Isopropylmalate dehydrogenase-like domain-containing protein (CHLRE_02g143250v5) in Chlamydomonas reinhardtii

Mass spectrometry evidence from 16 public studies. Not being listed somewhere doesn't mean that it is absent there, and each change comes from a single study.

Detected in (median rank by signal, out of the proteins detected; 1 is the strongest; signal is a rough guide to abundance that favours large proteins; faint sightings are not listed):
cultured cells [rank 260 of 2400 (14 studies, middle half 180 to 330)]

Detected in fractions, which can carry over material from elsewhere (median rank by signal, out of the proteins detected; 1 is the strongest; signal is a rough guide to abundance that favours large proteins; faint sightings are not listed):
cultured cells, mitochondria [rank 31 of 600 (1 study)]
cultured cells, membranes [rank 170 of 1800 (1 study)]
cultured cells, thylakoids [rank 220 of 2200 (1 study)]